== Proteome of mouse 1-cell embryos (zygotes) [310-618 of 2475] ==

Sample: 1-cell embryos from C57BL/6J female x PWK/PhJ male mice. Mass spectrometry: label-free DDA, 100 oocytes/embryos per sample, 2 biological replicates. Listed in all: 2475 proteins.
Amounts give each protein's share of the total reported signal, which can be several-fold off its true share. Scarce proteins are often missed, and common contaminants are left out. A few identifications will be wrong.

310. Lrrc47, Leucine-rich repeat-containing protein 47: 0.029%
311. Nlrp9a, NACHT, LRR and PYD domains-containing protein 9A: 0.029%
312. Prune1, Exopolyphosphatase PRUNE1: 0.029%
313. Myo5b, Unconventional myosin-Vb: 0.029%
314. Upf1, Regulator of nonsense transcripts 1: 0.029%
315. Galm, Galactose mutarotase: 0.029%
316. Rpsa, Small ribosomal subunit protein uS2: 0.028%
317. Glrx3, Glutaredoxin-3: 0.028%
318. Isyna1, Inositol-3-phosphate synthase 1: 0.028%
319. Adk, Adenosine kinase: 0.028%
320. Naxe, NAD(P)H-hydrate epimerase: 0.028%
321. Pabpc1, Polyadenylate-binding protein 1: 0.028%
322. Dnaja1, DnaJ homolog subfamily A member 1: 0.028%
323. Nutf2, Nuclear transport factor 2: 0.027%
324. Gatd3, Glutamine amidotransferase-like class 1 domain-containing protein 3, mitochondrial: 0.027%
325. Rfc4, Replication factor C subunit 4: 0.027%
326. Actr3, Actin-related protein 3: 0.027%
327. Hadha, Trifunctional enzyme subunit alpha, mitochondrial: 0.027%
328. Atp2c1, Calcium-transporting ATPase type 2C member 1: 0.027%
329. Pfdn5, Prefoldin subunit 5: 0.027%
330. Dcaf8, DDB1- and CUL4-associated factor 8: 0.027%
331. Ppib, Peptidyl-prolyl cis-trans isomerase B: 0.027%
332. Hsd17b10, 3-hydroxyacyl-CoA dehydrogenase type-2: 0.026%
333. Tpd52l2, Tumor protein D54: 0.026%
334. Paip1, Polyadenylate-binding protein-interacting protein 1: 0.026%
335. Kgd4, Alpha-ketoglutarate dehydrogenase component 4: 0.026%
336. Copg1, Coatomer subunit gamma-1: 0.026%
337. Rab1b, Ras-related protein Rab-1B: 0.026%
338. Hint1, Adenosine 5'-monophosphoramidase HINT1: 0.026%
339. Ctps1, CTP synthase 1: 0.026%
340. Myl12b/Myl9, Myosin regulatory light chain 12B: 0.026%
341. Cox5a, Cytochrome c oxidase subunit 5A, mitochondrial: 0.026%
342. Pycr3, Pyrroline-5-carboxylate reductase 3: 0.026%
343. Cltb, Clathrin light chain B: 0.026%
344. Tmem14c, Transmembrane protein 14C: 0.026%
345. Psmf1, Proteasome inhibitor PI31 subunit: 0.025%
346. Opa1, Dynamin-like GTPase OPA1, mitochondrial: 0.025%
347. Ywhah, 14-3-3 protein eta: 0.025%
348. Gars1, Glycine--tRNA ligase: 0.025%
349. Stoml2, Stomatin-like protein 2, mitochondrial: 0.025%
350. Ehd4, EH domain-containing protein 4: 0.025%
351. Idh1, Isocitrate dehydrogenase [NADP] cytoplasmic: 0.025%
352. Psma5, Proteasome subunit alpha type-5: 0.025%
353. Ccdc6, Coiled-coil domain-containing protein 6: 0.025%
354. Rps2, Small ribosomal subunit protein uS5: 0.025%
355. Pgam1, Phosphoglycerate mutase 1: 0.025%
356. Slc25a4, ADP/ATP translocase 1: 0.025%
357. Vdac2, Non-selective voltage-gated ion channel VDAC2: 0.025%
358. Hspa4l, Heat shock 70 kDa protein 4L: 0.025%
359. Uqcrc1, Cytochrome b-c1 complex subunit 1, mitochondrial: 0.025%
360. Usp15, Ubiquitin carboxyl-terminal hydrolase 15: 0.024%
361. Cdv3, Protein CDV3: 0.024%
362. Actb, Actin, cytoplasmic 1: 0.024%
363. Uqcrc2, Cytochrome b-c1 complex subunit 2, mitochondrial: 0.024%
364. Phb2, Prohibitin-2: 0.024%
365. Psmd9, 26S proteasome non-ATPase regulatory subunit 9: 0.024%
366. Cpt2, Carnitine O-palmitoyltransferase 2, mitochondrial: 0.024%
367. Qdpr, Dihydropteridine reductase: 0.024%
368. Plin3, Perilipin-3: 0.024%
369. Cdk1, Cyclin-dependent kinase 1: 0.024%
370. Lsm5, U6 snRNA-associated Sm-like protein LSm5: 0.023%
371. Cyrib, CYFIP-related Rac1 interactor B: 0.023%
372. Ddi2, Protein DDI1 homolog 2: 0.023%
373. Eif2s2, Eukaryotic translation initiation factor 2 subunit 2: 0.023%
374. Aco2, Aconitate hydratase, mitochondrial: 0.023%
375. Tbca, Tubulin-specific chaperone A: 0.023%
376. Eif2s1, Eukaryotic translation initiation factor 2 subunit 1: 0.023%
377. Psma7, Proteasome subunit alpha type-7: 0.023%
378. Ckap5, Cytoskeleton-associated protein 5: 0.023%
379. Mtco2, Cytochrome c oxidase subunit 2: 0.023%
380. Hnrnpk, Heterogeneous nuclear ribonucleoprotein K: 0.023%
381. Rplp0, Large ribosomal subunit protein uL10: 0.022%
382. Zar1, Zygote arrest protein 1: 0.022%
383. Rmdn3, Regulator of microtubule dynamics protein 3: 0.022%
384. Ubr4, E3 ubiquitin-protein ligase UBR4: 0.022%
385. Gstt2, Glutathione S-transferase theta-2: 0.022%
386. Tcl1a, T-cell leukemia/lymphoma protein 1A: 0.022%
387. Gsta4, Glutathione S-transferase A4: 0.022%
388. Copb2, Coatomer subunit beta': 0.022%
389. Rab21, Ras-related protein Rab-21: 0.021%
390. Lamp1, Lysosome-associated membrane glycoprotein 1: 0.021%
391. Cops8, COP9 signalosome complex subunit 8: 0.021%
392. Rhot1, Mitochondrial Rho GTPase 1: 0.021%
393. Pdzk1, Na(+)/H(+) exchange regulatory cofactor NHE-RF3: 0.021%
394. Diaph1, Protein diaphanous homolog 1: 0.021%
395. Tacc2, Transforming acidic coiled-coil-containing protein 2: 0.021%
396. Vps35, Vacuolar protein sorting-associated protein 35: 0.021%
397. Sacs, Sacsin: 0.021%
398. Iars1, Isoleucine--tRNA ligase, cytoplasmic: 0.021%
399. Eif4enif1, Eukaryotic translation initiation factor 4E transporter: 0.021%
400. Ddx1, ATP-dependent RNA helicase DDX1: 0.021%
401. Fam3c, Protein FAM3C: 0.021%
402. C1qbp, Complement component 1 Q subcomponent-binding protein, mitochondrial: 0.021%
403. Nap1l1, Nucleosome assembly protein 1-like 1: 0.021%
404. Dtx2, Probable E3 ubiquitin-protein ligase DTX2: 0.021%
405. Daglb, Diacylglycerol lipase-beta: 0.021%
406. Ndufa4, Cytochrome c oxidase subunit NDUFA4: 0.021%
407. Acsl1, Long-chain-fatty-acid--CoA ligase 1: 0.021%
408. Anp32b, Acidic leucine-rich nuclear phosphoprotein 32 family member B: 0.021%
409. Rgn, Regucalcin: 0.021%
410. Chchd3, MICOS complex subunit Mic19: 0.02%
411. Adh5, Alcohol dehydrogenase class-3: 0.02%
412. Tpp2, Tripeptidyl-peptidase 2: 0.02%
413. Grhpr, Glyoxylate reductase/hydroxypyruvate reductase: 0.02%
414. Polr2d, DNA-directed RNA polymerase II subunit RPB4: 0.02%
415. Igbp1, Immunoglobulin-binding protein 1: 0.02%
416. Fkbp2, Peptidyl-prolyl cis-trans isomerase FKBP2: 0.02%
417. Nedd8, Ubiquitin-like protein NEDD8: 0.02%
418. Arf1/Arf3, ADP-ribosylation factor 1: 0.02%
419. Rack1, Small ribosomal subunit protein RACK1: 0.02%
420. Polr2g, DNA-directed RNA polymerase II subunit RPB7: 0.02%
421. Mgst3, Glutathione S-transferase 3, mitochondrial: 0.02%
422. Trim28, Transcription intermediary factor 1-beta: 0.02%
423. Fkbp4, Peptidyl-prolyl cis-trans isomerase FKBP4: 0.02%
424. Itsn2, Intersectin-2: 0.02%
425. Fxr1, RNA-binding protein FXR1: 0.02%
426. Psmc3, 26S proteasome regulatory subunit 6A: 0.02%
427. G3bp2, Ras GTPase-activating protein-binding protein 2: 0.02%
428. Pfdn6, Prefoldin subunit 6: 0.02%
429. Cnn3, Calponin-3: 0.02%
430. Atp1a1, Sodium/potassium-transporting ATPase subunit alpha-1: 0.02%
431. Pgls, 6-phosphogluconolactonase: 0.02%
432. Gmps, GMP synthase [glutamine-hydrolyzing]: 0.02%
433. Tenm1, Teneurin-1: 0.02%
434. Scfd1, Sec1 family domain-containing protein 1: 0.02%
435. Lrrc59, Leucine-rich repeat-containing protein 59: 0.02%
436. Arl8b, ADP-ribosylation factor-like protein 8B: 0.02%
437. Tpmt, Thiopurine S-methyltransferase: 0.02%
438. Psmd2, 26S proteasome non-ATPase regulatory subunit 2: 0.019%
439. Vdac1, Non-selective voltage-gated ion channel VDAC1: 0.019%
440. Dlgap4, Disks large-associated protein 4: 0.019%
441. Pafah1b3, Platelet-activating factor acetylhydrolase IB subunit alpha1: 0.019%
442. Rps8, Small ribosomal subunit protein eS8: 0.019%
443. Pcbp2, Poly(rC)-binding protein 2: 0.019%
444. Rab3d, Ras-related protein Rab-3D: 0.019%
445. Gcat, 2-amino-3-ketobutyrate coenzyme A ligase, mitochondrial: 0.019%
446. Afdn, Afadin: 0.019%
447. Pc, Pyruvate carboxylase, mitochondrial: 0.019%
448. Sypl1, Synaptophysin-like protein 1: 0.019%
449. Dnajb11, DnaJ homolog subfamily B member 11: 0.019%
450. Etfa, Electron transfer flavoprotein subunit alpha, mitochondrial: 0.019%
451. Gdf9, Growth/differentiation factor 9: 0.019%
452. Psmc2, 26S proteasome regulatory subunit 7: 0.019%
453. Pdhb, Pyruvate dehydrogenase E1 component subunit beta, mitochondrial: 0.019%
454. Tufm, Elongation factor Tu, mitochondrial: 0.019%
455. Slbp, Histone RNA hairpin-binding protein: 0.018%
456. Dcakd, Dephospho-CoA kinase domain-containing protein: 0.018%
457. Gbe1, 1,4-alpha-glucan-branching enzyme: 0.018%
458. Ranbp1, Ran-specific GTPase-activating protein: 0.018%
459. Usp7, Ubiquitin carboxyl-terminal hydrolase 7: 0.018%
460. Erp29, Endoplasmic reticulum resident protein 29: 0.018%
461. Arcn1, Coatomer subunit delta: 0.018%
462. Sdha, Succinate dehydrogenase [ubiquinone] flavoprotein subunit, mitochondrial: 0.018%
463. Cap1, Adenylyl cyclase-associated protein 1: 0.018%
464. Vbp1, Prefoldin subunit 3: 0.018%
465. Hpcal1, Hippocalcin-like protein 1: 0.018%
466. Xpo1, Exportin-1: 0.018%
467. Scp2, Sterol carrier protein 2: 0.017%
468. Lpin2, Phosphatidate phosphatase LPIN2: 0.017%
469. Rpl12, Large ribosomal subunit protein uL11: 0.017%
470. Get3, ATPase GET3: 0.017%
471. Tmed10, Transmembrane emp24 domain-containing protein 10: 0.017%
472. Eci1, Enoyl-CoA delta isomerase 1, mitochondrial: 0.017%
473. Cdc37, Hsp90 co-chaperone Cdc37: 0.017%
474. Ctps2, CTP synthase 2: 0.017%
475. Ubfd1, Ubiquitin domain-containing protein UBFD1: 0.017%
476. Ipo9, Importin-9: 0.017%
477. Lsm6, U6 snRNA-associated Sm-like protein LSm6: 0.017%
478. Apoo, MICOS complex subunit Mic26: 0.017%
479. Qars1, Glutamine--tRNA ligase: 0.017%
480. Capzb, F-actin-capping protein subunit beta: 0.017%
481. Ppp2ca, Serine/threonine-protein phosphatase 2A catalytic subunit alpha isoform: 0.017%
482. Ube2m, NEDD8-conjugating enzyme Ubc12: 0.017%
483. Pfdn1, Prefoldin subunit 1: 0.017%
484. Vamp7, Vesicle-associated membrane protein 7: 0.017%
485. Stx12, Syntaxin-12: 0.017%
486. Rpl4, Large ribosomal subunit protein uL4: 0.017%
487. Rpl6, Large ribosomal subunit protein eL6: 0.017%
488. Fkbp1a, Peptidyl-prolyl cis-trans isomerase FKBP1A: 0.017%
489. Tubb3, Tubulin beta-3 chain: 0.017%
490. Prkcsh, Glucosidase 2 subunit beta: 0.017%
491. Lrpap1, Alpha-2-macroglobulin receptor-associated protein: 0.017%
492. Eif5, Eukaryotic translation initiation factor 5: 0.017%
493. Hmgb2, High mobility group protein B2: 0.017%
494. Pgm1, Phosphoglucomutase-1: 0.017%
495. Ube2n, Ubiquitin-conjugating enzyme E2 N: 0.017%
496. Mtpn, Myotrophin: 0.017%
497. Rab5c, Ras-related protein Rab-5C: 0.016%
498. Actr2, Actin-related protein 2: 0.016%
499. Kdm2b, Lysine-specific demethylase 2B: 0.016%
500. Cyb5a, Cytochrome b5: 0.016%
501. Mapre2, Microtubule-associated protein RP/EB family member 2: 0.016%
502. Strap, Serine-threonine kinase receptor-associated protein: 0.016%
503. Eef2k, Eukaryotic elongation factor 2 kinase: 0.016%
504. Lsm3, U6 snRNA-associated Sm-like protein LSm3: 0.016%
505. Timm44, Mitochondrial import inner membrane translocase subunit TIM44: 0.016%
506. Uggt1, UDP-glucose:glycoprotein glucosyltransferase 1: 0.016%
507. Rtcb, RNA-splicing ligase RtcB homolog: 0.016%
508. Rps3, Small ribosomal subunit protein uS3: 0.016%
509. Pex14, Peroxisomal membrane protein PEX14: 0.016%
510. Capza1, F-actin-capping protein subunit alpha-1: 0.016%
511. Atg5, Autophagy protein 5: 0.016%
512. Psmd11, 26S proteasome non-ATPase regulatory subunit 11: 0.016%
513. Vac14, Protein VAC14 homolog: 0.016%
514. Pcca, Propionyl-CoA carboxylase alpha chain, mitochondrial: 0.016%
515. Hook1, Protein Hook homolog 1: 0.016%
516. Hnrnpf, Heterogeneous nuclear ribonucleoprotein F: 0.016%
517. Atl1, Atlastin-1: 0.016%
518. Cox7a2, Cytochrome c oxidase subunit 7A2, mitochondrial: 0.016%
519. Sars1, Serine--tRNA ligase, cytoplasmic: 0.016%
520. Dctn2, Dynactin subunit 2: 0.016%
521. Tnpo1, Transportin-1: 0.016%
522. Jpt1, Jupiter microtubule associated homolog 1: 0.016%
523. Echs1, Enoyl-CoA hydratase, mitochondrial: 0.016%
524. Xpo7, Exportin-7: 0.016%
525. Zw10, Centromere/kinetochore protein zw10 homolog: 0.015%
526. Eif4e3, Eukaryotic translation initiation factor 4E type 3: 0.015%
527. Atl3, Atlastin-3: 0.015%
528. Nans, N-acetylneuraminate-9-phosphate synthase: 0.015%
529. Capza2, F-actin-capping protein subunit alpha-2: 0.015%
530. Rps3a, Small ribosomal subunit protein eS1: 0.015%
531. Napa, Alpha-soluble NSF attachment protein: 0.015%
532. Chchd6, MICOS complex subunit Mic25: 0.015%
533. Glud1, Glutamate dehydrogenase 1, mitochondrial: 0.015%
534. Tigar, Fructose-2,6-bisphosphatase TIGAR: 0.015%
535. Rhoa, Transforming protein RhoA: 0.015%
536. Hnrnpa1, Heterogeneous nuclear ribonucleoprotein A1: 0.015%
537. Cast, Calpastatin: 0.015%
538. Rac1/Rac3/Rac2, Ras-related C3 botulinum toxin substrate 1: 0.015%
539. Clta, Clathrin light chain A: 0.015%
540. Tm9sf2, Transmembrane 9 superfamily member 2: 0.015%
541. Aco1, Cytoplasmic aconitate hydratase: 0.015%
542. Cdk5, Cyclin-dependent kinase 5: 0.015%
543. Tcea1, Transcription elongation factor A protein 1: 0.015%
544. Ptbp2, Polypyrimidine tract-binding protein 2: 0.015%
545. Psmc5, 26S proteasome regulatory subunit 8: 0.014%
546. Eif4e1b, Eukaryotic translation initiation factor 4E type 1B: 0.014%
547. Chdh, Choline dehydrogenase, mitochondrial: 0.014%
548. Usp28, Ubiquitin carboxyl-terminal hydrolase 28: 0.014%
549. Me2, NAD-dependent malic enzyme, mitochondrial: 0.014%
550. Eif3j2, Eukaryotic translation initiation factor 3 subunit J-B: 0.014%
551. Psmc6, 26S proteasome regulatory subunit 10B: 0.014%
552. Acot8, Acyl-coenzyme A thioesterase 8: 0.014%
553. Cox5b, Cytochrome c oxidase subunit 5B, mitochondrial: 0.014%
554. Dnajb4, DnaJ homolog subfamily B member 4: 0.014%
555. Vma22, Vacuolar ATPase assembly protein VMA22: 0.014%
556. Nup93, Nuclear pore complex protein Nup93: 0.014%
557. Atxn2l, Ataxin-2-like protein: 0.014%
558. Ruvbl2, RuvB-like 2: 0.014%
559. Cnot1, CCR4-NOT transcription complex subunit 1: 0.014%
560. Pgm2l1, Glucose 1,6-bisphosphate synthase: 0.014%
561. Glmn, Glomulin: 0.014%
562. Npm1, Nucleophosmin: 0.014%
563. Psmd1, 26S proteasome non-ATPase regulatory subunit 1: 0.014%
564. Cyb5b, Cytochrome b5 type B: 0.014%
565. Tmed9, Transmembrane emp24 domain-containing protein 9: 0.014%
566. Wdr82, WD repeat-containing protein 82: 0.014%
567. Dnaja3, DnaJ homolog subfamily A member 3, mitochondrial: 0.014%
568. Acbd3, Golgi resident protein GCP60: 0.014%
569. Rps12, Small ribosomal subunit protein eS12: 0.014%
570. Rdh11, Retinol dehydrogenase 11: 0.014%
571. Lamtor1, Ragulator complex protein LAMTOR1: 0.014%
572. Tfam, Transcription factor A, mitochondrial: 0.014%
573. Hnrnpa2b1, Heterogeneous nuclear ribonucleoproteins A2/B1: 0.014%
574. Hnrnpa3, Heterogeneous nuclear ribonucleoprotein A3: 0.014%
575. Vps26a, Vacuolar protein sorting-associated protein 26A: 0.013%
576. Aspscr1, Tether containing UBX domain for GLUT4: 0.013%
577. Aldh6a1, Methylmalonate-semialdehyde/malonate-semialdehyde dehydrogenase [acylating], mitochondrial: 0.013%
578. Txnl1, Thioredoxin-like protein 1: 0.013%
579. Psma6, Proteasome subunit alpha type-6: 0.013%
580. Rps19, Small ribosomal subunit protein eS19: 0.013%
581. Hibadh, 3-hydroxyisobutyrate dehydrogenase, mitochondrial: 0.013%
582. Gk, Glycerol kinase: 0.013%
583. Gnai2, Guanine nucleotide-binding protein G(i) subunit alpha-2: 0.013%
584. Nucb1, Nucleobindin-1: 0.013%
585. Chordc1, Cysteine and histidine-rich domain-containing protein 1: 0.013%
586. Mthfd1l, Monofunctional C1-tetrahydrofolate synthase, mitochondrial: 0.013%
587. Nln, Neurolysin, mitochondrial: 0.013%
588. Clybl, Citramalyl-CoA lyase, mitochondrial: 0.013%
589. Srm, Spermidine synthase: 0.013%
590. Acp1, Low molecular weight phosphotyrosine protein phosphatase: 0.013%
591. Stat3, Signal transducer and activator of transcription 3: 0.013%
592. Copg2, Coatomer subunit gamma-2: 0.013%
593. Relch, RAB11-binding protein RELCH: 0.013%
594. Uba2, SUMO-activating enzyme subunit 2: 0.013%
595. Rpl23a, Large ribosomal subunit protein uL23: 0.013%
596. Sae1, SUMO-activating enzyme subunit 1: 0.013%
597. Psma1, Proteasome subunit alpha type-1: 0.013%
598. Naa50, N-alpha-acetyltransferase 50: 0.013%
599. Oog1, Oogenesin-1: 0.013%
600. Psmc1, 26S proteasome regulatory subunit 4: 0.013%
601. Atp6v0d1, V-type proton ATPase subunit d 1: 0.013%
602. Actr1a, Alpha-centractin: 0.013%
603. Nceh1, Neutral cholesterol ester hydrolase 1: 0.012%
604. Ahcyl1, S-adenosylhomocysteine hydrolase-like protein 1: 0.012%
605. Sec22b, Vesicle-trafficking protein SEC22b: 0.012%
606. Gnb1, Guanine nucleotide-binding protein G(I)/G(S)/G(T) subunit beta-1: 0.012%
607. Lsm1, U6 snRNA-associated Sm-like protein LSm1: 0.012%
608. Ruvbl1, RuvB-like 1: 0.012%
609. Psmd4, 26S proteasome non-ATPase regulatory subunit 4: 0.012%
610. Coro1c, Coronin-1C: 0.012%
611. Psmd3, 26S proteasome non-ATPase regulatory subunit 3: 0.012%
612. Sart3, Spliceosome associated factor 3, U4/U6 recycling protein: 0.012%
613. Mms19, MMS19 nucleotide excision repair protein homolog: 0.012%
614. Epb41l2, Band 4.1-like protein 2: 0.012%
615. Atp5pd, ATP synthase peripheral stalk subunit d, mitochondrial: 0.012%
616. Atp6v1c1, V-type proton ATPase subunit C 1: 0.012%
617. Rpl7a, Large ribosomal subunit protein eL8: 0.012%
618. Hdlbp, Vigilin: 0.012%